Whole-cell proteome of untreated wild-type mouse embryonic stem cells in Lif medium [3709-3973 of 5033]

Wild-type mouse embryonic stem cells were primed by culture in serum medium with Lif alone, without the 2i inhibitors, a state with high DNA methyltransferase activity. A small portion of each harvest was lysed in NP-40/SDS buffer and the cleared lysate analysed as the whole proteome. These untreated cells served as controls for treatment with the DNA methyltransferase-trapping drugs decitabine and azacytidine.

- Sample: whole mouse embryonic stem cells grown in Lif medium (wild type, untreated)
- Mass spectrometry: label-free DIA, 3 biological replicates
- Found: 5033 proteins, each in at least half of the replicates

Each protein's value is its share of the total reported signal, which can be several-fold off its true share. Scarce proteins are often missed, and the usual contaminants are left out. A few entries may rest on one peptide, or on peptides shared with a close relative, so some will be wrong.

gene_name	description	abundance (ppm)	seen_in
Lrpap1	Alpha-2-macroglobulin receptor-associated protein	16	2/3
Ndufaf3	NADH dehydrogenase [ubiquinone] 1 alpha subcomplex assembly factor 3	16	2/3
AU018091	Expressed sequence AU018091	16	2/3
Cdc42ep4	Cdc42 effector protein 4	16	2/3
Dlg5	Disks large homolog 5	16	2/3
Rere	Arginine-glutamic acid dipeptide repeats protein	16	3/3
Odf2	Outer dense fiber protein 2	16	2/3
Ythdc2	3'-5' RNA helicase YTHDC2	16	2/3
Rnf126	E3 ubiquitin-protein ligase RNF126	16	2/3
Hs1bp3	HCLS1-binding protein 3	16	2/3
Vamp7	Vesicle-associated membrane protein 7	16	2/3
Zic2	Zinc finger protein ZIC 2	16	2/3
Nanog	Homeobox protein NANOG	16	2/3
Washc1	WASH complex subunit 1	16	2/3
Ptprf	Receptor-type tyrosine-protein phosphatase F	16	2/3
Arnt	Aryl hydrocarbon receptor nuclear translocator	16	2/3
Mpp1	55 kDa erythrocyte membrane protein	16	2/3
Parp9	Protein mono-ADP-ribosyltransferase PARP9	16	2/3
Numb	Protein numb homolog	16	2/3
Hdac3	Histone deacetylase 3	16	2/3
Tnrc6b	Trinucleotide repeat-containing gene 6B protein	16	2/3
Itpr3	Inositol 1,4,5-trisphosphate-gated calcium channel ITPR3	16	2/3
Rmdn3	Regulator of microtubule dynamics protein 3	16	2/3
Ei24	Etoposide-induced protein 2.4	16	2/3
Ppp6c	Serine/threonine-protein phosphatase 6 catalytic subunit	16	2/3
Tyw5	tRNA wybutosine-synthesizing protein 5	16	3/3
B3galt6	Beta-1,3-galactosyltransferase 6	16	2/3
Lonp2	Lon protease homolog 2, peroxisomal	16	2/3
Ska2	SKA complex subunit 2	16	2/3
Slc4a1ap	Solute carrier family 4 (anion exchanger), member 1, adaptor protein	16	2/3
Kifbp	KIF-binding protein	16	2/3
Trub1	Pseudouridylate synthase TRUB1	16	2/3
Taf6l	TAF6-like RNA polymerase II p300/CBP-associated factor-associated factor 65 kDa subunit 6L	16	2/3
Trmt11	tRNA (guanine(10)-N(2))-methyltransferase TRMT11	16	2/3
Ripk1	Receptor-interacting serine/threonine-protein kinase 1	16	2/3
Dcp2	m7GpppN-mRNA hydrolase	16	2/3
Cdca3	Cell division cycle-associated protein 3	16	2/3
Taf6	Transcription initiation factor TFIID subunit 6	16	2/3
Zc3h13	Zinc finger CCCH domain-containing protein 13	16	2/3
Irf2bp2	Interferon regulatory factor 2-binding protein 2	16	2/3
Gle1	mRNA export factor GLE1	16	2/3
Nrbf2	Nuclear receptor-binding factor 2	16	2/3
Alg5	Dolichyl-phosphate beta-glucosyltransferase	16	2/3
Cdk5rap1	Mitochondrial tRNA methylthiotransferase CDK5RAP1	16	2/3
Hira	Protein HIRA	16	2/3
Aldh1b1	Aldehyde dehydrogenase X, mitochondrial	16	2/3
Gorab	RAB6-interacting golgin	16	2/3
Sik3	Serine/threonine-protein kinase SIK3	16	2/3
Atm	Serine-protein kinase ATM	16	2/3
Cog1	Conserved oligomeric Golgi complex subunit 1	16	2/3
Med18	Mediator of RNA polymerase II transcription subunit 18	16	2/3
Sin3b	Paired amphipathic helix protein Sin3b	16	2/3
Uqcc5	Ubiquinol-cytochrome c reductase complex assembly factor 5	16	3/3
Mtfr1l	Mitochondrial fission regulator 1-like	16	2/3
Tsc2	Tuberin	16	2/3
Ctu1	Cytoplasmic tRNA 2-thiolation protein 1	16	2/3
Comt	Catechol O-methyltransferase	16	2/3
Ptgr1	Prostaglandin reductase 1	16	2/3
Topbp1	DNA topoisomerase 2-binding protein 1	16	2/3
Gtf3c4	General transcription factor 3C polypeptide 4	16	2/3
Pggt1b	Geranylgeranyl transferase type-1 subunit beta	16	2/3
Braf	Serine/threonine-protein kinase B-raf	16	2/3
Dffa	DNA fragmentation factor subunit alpha	16	2/3
Tars3	Threonine--tRNA ligase 2, cytoplasmic	16	2/3
Znf326	DBIRD complex subunit ZNF326	16	2/3
Pdcd7	Programmed cell death protein 7	16	2/3
Rab12	Ras-related protein Rab-12	16	2/3
Zmynd8	Zinc finger, MYND-type containing 8	16	2/3
Aktip	AKT-interacting protein	16	3/3
Slc38a2	Sodium-coupled neutral amino acid symporter 2	16	2/3
Gcc2	GRIP and coiled-coil domain-containing protein 2	16	2/3
Etnk1	Ethanolamine kinase 1	16	2/3
Exoc3	Exocyst complex component 3	16	2/3
Lrp2	Low-density lipoprotein receptor-related protein 2	15	2/3
Gtf2h4	General transcription factor IIH subunit 4	15	2/3
Mlec	Malectin	15	2/3
Strn3	Striatin-3	15	2/3
Nfatc2ip	NFATC2-interacting protein	15	2/3
Arih2	E3 ubiquitin-protein ligase ARIH2	15	2/3
Rpp40	Ribonuclease P protein subunit p40	15	2/3
Col7a1	Collagen alpha-1(VII) chain	15	2/3
Aak1	AP2-associated protein kinase 1	15	2/3
Rabgef1	Rab5 GDP/GTP exchange factor	15	2/3
Ddx3y	ATP-dependent RNA helicase DDX3Y	15	2/3
Nde1	Nuclear distribution protein nudE homolog 1	15	3/3
Maged1	Melanoma-associated antigen D1	15	2/3
Cdc27	Cell division cycle protein 27 homolog	15	2/3
Firrm	FIGNL1-interacting regulator of recombination and mitosis	15	2/3
Alyreffm8	Aly/REF export factor family member 6	15	2/3
Mrpl17	Large ribosomal subunit protein bL17m	15	2/3
Smarcal1	SWI/SNF-related matrix-associated actin-dependent regulator of chromatin subfamily A-like protein 1	15	2/3
Trappc8	Trafficking protein particle complex 8	15	2/3
Eng	Endoglin	15	2/3
Npepl1	Probable aminopeptidase NPEPL1	15	3/3
Snx30	Sorting nexin-30	15	2/3
Dph2	2-(3-amino-3-carboxypropyl)histidine synthase subunit 2	15	2/3
Rchy1	RING finger and CHY zinc finger domain-containing protein 1	15	3/3
Gpc4	Glypican-4	15	2/3
Arxes1/Arxes2	Adipocyte-related X-chromosome expressed sequence 1	15	2/3
Arhgdib	Rho GDP-dissociation inhibitor 2	15	2/3
Snx9	Sorting nexin-9	15	2/3
Itga3	Integrin alpha-3	15	2/3
Akr1b8	Aldose reductase-related protein 2	15	2/3
Parn	Poly(A)-specific ribonuclease PARN	15	2/3
Ndufb10	NADH dehydrogenase [ubiquinone] 1 beta subcomplex subunit 10	15	2/3
Flii	Protein flightless-1 homolog	15	2/3
Herc1	HECT-type E3 ubiquitin transferase	15	2/3
Nadk	NAD kinase	15	2/3
Gcc1	GRIP and coiled-coil domain-containing protein 1	15	2/3
Mob2	MOB kinase activator 2	15	2/3
Tmed4	Transmembrane emp24 domain-containing protein 4	15	2/3
Cops8	COP9 signalosome complex subunit 8	15	2/3
Odr4	Protein odr-4 homolog	15	3/3
Alg13	UDP-N-acetylglucosamine transferase subunit ALG13	15	2/3
Ppp1r21	Protein phosphatase 1 regulatory subunit 21	15	2/3
Ppp1r10	Serine/threonine-protein phosphatase 1 regulatory subunit 10	15	2/3
Mrpl37	Large ribosomal subunit protein mL37	15	2/3
1110065P20Rik	RIKEN cDNA 1110065P20 gene	15	2/3
Map2k3	Dual specificity mitogen-activated protein kinase kinase 3	15	2/3
Itsn2	Intersectin-2	15	2/3
Hip1	Huntingtin-interacting protein 1	15	2/3
Fbxo21	F-box only protein 21	15	2/3
Lzic	Protein LZIC	15	2/3
Def6	Differentially expressed in FDCP 6	15	2/3
Nfxl1	Nuclear transcription factor, X-box binding-like 1	15	2/3
Tmx2	Thioredoxin-related transmembrane protein 2	15	2/3
Prrc1	Protein PRRC1	15	2/3
Ankrd13a	Ankyrin repeat domain-containing protein 13A	15	2/3
Phka1	Phosphorylase b kinase regulatory subunit alpha, skeletal muscle isoform	15	2/3
Pard3	Partitioning defective 3 homolog	15	2/3
Mipep	Mitochondrial intermediate peptidase	15	2/3
Cwc27	Spliceosome-associated protein CWC27 homolog	15	2/3
Smarcd2	SWI/SNF-related matrix-associated actin-dependent regulator of chromatin subfamily D member 2	15	2/3
Maskbp3	Multiple ankyrin repeats single KH domain binding protein 3	15	2/3
Trip6	Thyroid receptor-interacting protein 6	15	2/3
Usp24	Ubiquitin carboxyl-terminal hydrolase 24	15	2/3
Cnn2	Calponin-2	15	2/3
Rad51c	DNA repair protein RAD51 homolog 3	15	2/3
Mapk9	Mitogen-activated protein kinase 9	15	2/3
Galk2	N-acetylgalactosamine kinase	15	2/3
Gk5	Glycerol kinase 5	15	2/3
Armc1	Armadillo repeat-containing protein 1	15	2/3
Ccdc117	Coiled-coil domain-containing protein 117	14	2/3
Col4a2	Collagen alpha-2(IV) chain	14	2/3
Ndufb4	NADH dehydrogenase [ubiquinone] 1 beta subcomplex subunit 4	14	2/3
Actn3	Alpha-actinin-3	14	2/3
Plekhf1	Pleckstrin homology domain-containing family F member 1	14	2/3
Vps28	Vacuolar protein sorting-associated protein 28 homolog	14	2/3
Haus1	HAUS augmin-like complex subunit 1	14	2/3
Luzp1	Leucine zipper protein 1	14	2/3
Tubb2a	Tubulin beta-2A chain	14	2/3
Naa16	N-alpha-acetyltransferase 16, NatA auxiliary subunit	14	2/3
Ranbp17	Ran-binding protein 17	14	2/3
Ptdss2	Phosphatidylserine synthase 2	14	2/3
Yju2	Splicing factor YJU2	14	2/3
Fhod1	FH1/FH2 domain-containing protein 1	14	3/3
Pcyox1l	Prenylcysteine oxidase 1-like	14	2/3
Rnf113a2	Ring finger protein 113A2	14	2/3
Polr2g	DNA-directed RNA polymerase II subunit RPB7	14	2/3
Kiaa2013	Uncharacterized protein KIAA2013	14	2/3
Reep4	Receptor expression-enhancing protein 4	14	2/3
Nes	Nestin	14	2/3
Plxnb2	Plexin-B2	14	2/3
Rcn1	Reticulocalbin-1	14	2/3
Smc5	Structural maintenance of chromosomes protein 5	14	2/3
Ogfr	Opioid growth factor receptor	14	2/3
Yipf4	Protein YIPF4	14	2/3
Psmg3	Proteasome assembly chaperone 3	14	2/3
Mrpl54	Large ribosomal subunit protein mL54	14	2/3
Cdk5rap2	CDK5 regulatory subunit-associated protein 2	14	2/3
Ddx4	ATP-dependent RNA helicase DDX4	14	2/3
Dalrd3	DALR anticodon-binding domain-containing protein 3	14	2/3
Osbpl2	Oxysterol-binding protein-related protein 2	14	2/3
Adam10	Disintegrin and metalloproteinase domain-containing protein 10	14	2/3
Pigh	Phosphatidylinositol N-acetylglucosaminyltransferase subunit H	14	2/3
Kbtbd7	Kelch repeat and BTB (POZ) domain containing 7	14	2/3
Ptrhd1	Putative peptidyl-tRNA hydrolase PTRHD1	14	2/3
Mreg	Melanoregulin	14	2/3
Cyb5r4	Cytochrome b5 reductase 4	14	2/3
Jam2	Junctional adhesion molecule B	14	2/3
Ggnbp2	Gametogenetin-binding protein 2	14	2/3
Gls2	Glutaminase liver isoform, mitochondrial	14	2/3
Gpn3	GPN-loop GTPase 3	14	2/3
Cyb5r1	NADH-cytochrome b5 reductase 1	14	2/3
Mpi	Mannose-6-phosphate isomerase	14	2/3
Sap18	Histone deacetylase complex subunit SAP18	14	2/3
Nol7	U3 small nucleolar RNA-associated protein NOL7	14	2/3
Rrp36	Ribosomal RNA processing protein 36 homolog	14	2/3
Tab1	TGF-beta-activated kinase 1 and MAP3K7-binding protein 1	14	2/3
Gne	Bifunctional UDP-N-acetylglucosamine 2-epimerase/N-acetylmannosamine kinase	14	2/3
Nsmce4a	Non-structural maintenance of chromosomes element 4	14	2/3
Myo18a	Unconventional myosin-XVIIIa	14	2/3
Saal1	Protein SAAL1	14	2/3
Otx2	Homeobox protein OTX2	14	2/3
Acadsb	Short/branched chain specific acyl-CoA dehydrogenase, mitochondrial	14	2/3
Slc38a7	Sodium-coupled neutral amino acid transporter 7	14	2/3
Mtmr9	Myotubularin-related protein 9	14	2/3
Smg9	Nonsense-mediated mRNA decay factor SMG9	14	2/3
Hgsnat	Heparan-alpha-glucosaminide N-acetyltransferase	14	2/3
Vipas39	Spermatogenesis-defective protein 39 homolog	14	2/3
Polr3c	DNA-directed RNA polymerase III subunit RPC3	14	2/3
Pvr	Poliovirus receptor	14	2/3
Csad	Cysteine sulfinic acid decarboxylase	14	2/3
Timmdc1	Complex I assembly factor TIMMDC1, mitochondrial	14	2/3
Mpg	DNA-3-methyladenine glycosylase	14	2/3
Nceh1	Neutral cholesterol ester hydrolase 1	14	2/3
Gigyf1	GRB10-interacting GYF protein 1	14	2/3
Isy1	Pre-mRNA-splicing factor ISY1 homolog	14	2/3
Pikfyve	1-phosphatidylinositol 3-phosphate 5-kinase	14	2/3
Atg13	Autophagy-related protein 13	14	2/3
Tinf2	TERF1-interacting nuclear factor 2	14	2/3
Sqle	Squalene monooxygenase	14	2/3
Arfgef2	Brefeldin A-inhibited guanine nucleotide-exchange protein 2	14	2/3
Gm55359	Predicted gene, 55359	14	2/3
Mto1	5-taurinomethyluridine-[tRNA] synthase subunit MTO1, mitochondrial	14	2/3
Lancl2	LanC-like protein 2	14	2/3
Chd1l	Chromodomain-helicase-DNA-binding protein 1-like	14	2/3
Gnpat	Dihydroxyacetone phosphate acyltransferase	14	2/3
Fam98c	Family with sequence similarity 98, member C	14	2/3
Bap1	Ubiquitin carboxyl-terminal hydrolase BAP1	14	2/3
Taf10	Transcription initiation factor TFIID subunit 10	14	2/3
Rimoc1	RAB7A-interacting MON1-CCZ1 complex subunit 1	14	2/3
Nrde2	Nuclear exosome regulator NRDE2	14	2/3
Ccna2	Cyclin-A2	14	2/3
Lrrfip2	Leucine-rich repeat flightless-interacting protein 2	14	2/3
Tacc1	Transforming acidic coiled-coil-containing protein 1	13	2/3
Pou2f1/Pou2f3/Pou2f2	POU domain, class 2, transcription factor 1	13	2/3
Map4k5	Mitogen-activated protein kinase kinase kinase kinase 5	13	2/3
Mef2d	Myocyte-specific enhancer factor 2D	13	2/3
P3h1	Prolyl 3-hydroxylase 1	13	2/3
Osbp	Oxysterol-binding protein 1	13	2/3
Mastl	Serine/threonine-protein kinase greatwall	13	2/3
Fdft1	Squalene synthase	13	2/3
Kpna3	Importin subunit alpha-4	13	2/3
Acad10	Acyl-CoA dehydrogenase family member 10	13	2/3
Znf687	Zinc finger protein 687	13	2/3
Uqcrq	Cytochrome b-c1 complex subunit 8	13	2/3
Elp5	Elongator complex protein 5	13	2/3
Ppp1r13l	RelA-associated inhibitor	13	2/3
Pfn2	Profilin-2	13	2/3
Aftph	Aftiphilin	13	2/3
Atn1	Atrophin-1	13	2/3
Ncor2	Nuclear receptor corepressor 2	13	2/3
Ulk1	Serine/threonine-protein kinase ULK1	13	2/3
Tubgcp2	Gamma-tubulin complex component 2	13	2/3
Rpusd4	Pseudouridylate synthase RPUSD4, mitochondrial	13	2/3
Mrm3	rRNA methyltransferase 3, mitochondrial	13	2/3
Uros	Uroporphyrinogen-III synthase	13	2/3
Med20	Mediator of RNA polymerase II transcription subunit 20	13	2/3
Mettl1	tRNA (guanine-N(7)-)-methyltransferase	13	2/3
Gaa	Lysosomal alpha-glucosidase	13	2/3
Banp	Protein BANP	13	2/3
Npc1	NPC intracellular cholesterol transporter 1	13	2/3
Napg	Gamma-soluble NSF attachment protein	13	2/3
Capn15	Calpain-15	13	2/3
Gphn	Gephyrin	13	2/3
Nol12	Nucleolar protein 12	13	2/3
Cmc1	COX assembly mitochondrial protein homolog	13	2/3
Tram1	Translocating chain-associated membrane protein 1	13	2/3
Avl9	Late secretory pathway protein AVL9 homolog	13	2/3
Ciao1	Probable cytosolic iron-sulfur protein assembly protein CIAO1	13	2/3
Mtcl3	Microtubule cross-linking factor 3	13	2/3
Decr2	Peroxisomal 2,4-dienoyl-CoA reductase [(3E)-enoyl-CoA-producing]	13	2/3
Dus2	tRNA-dihydrouridine(20) synthase [NAD(P)+]-like	13	2/3
Vcpip1	Deubiquitinating protein VCPIP1	13	2/3